# Rattus norvegicus Rsbn1l Round spermatid basic protein 1-like

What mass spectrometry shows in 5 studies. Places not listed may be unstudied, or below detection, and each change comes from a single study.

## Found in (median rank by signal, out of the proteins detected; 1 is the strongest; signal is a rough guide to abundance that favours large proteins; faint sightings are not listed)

- astrocytes | #2200 of 3700 (1 study)
- INS-1 cells | #2500 of 5000 (1 study)
- cultured neuronal cells | #3400 of 6300 (1 study)
- INS-1E cells | #4400 of 10000 (1 study)
- heart primordium | #3900 of 7200 (1 study)
- primitive heart tube | #4200 of 7100 (1 study)

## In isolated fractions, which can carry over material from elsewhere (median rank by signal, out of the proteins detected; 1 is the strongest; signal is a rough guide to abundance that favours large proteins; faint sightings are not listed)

- INS-1E cells, nucleus | #1700 of 9300 (1 study)
- INS-1E cells, membranes | #2700 of 9300 (1 study)

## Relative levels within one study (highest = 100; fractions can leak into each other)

- fractions of INS-1E cells: nucleus 100, membranes 37, whole 19, cytoplasm 9

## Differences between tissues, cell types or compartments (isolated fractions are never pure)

- Rattus norvegicus INS-1E cells | cytoplasm vs total lysate | 3.2-fold lower (n=3)
- Rattus norvegicus INS-1E cells | membrane fraction vs total lysate | 1.5-fold higher (n=3)
- Rattus norvegicus INS-1E cells | nucleus vs total lysate | 4.9-fold higher (n=3)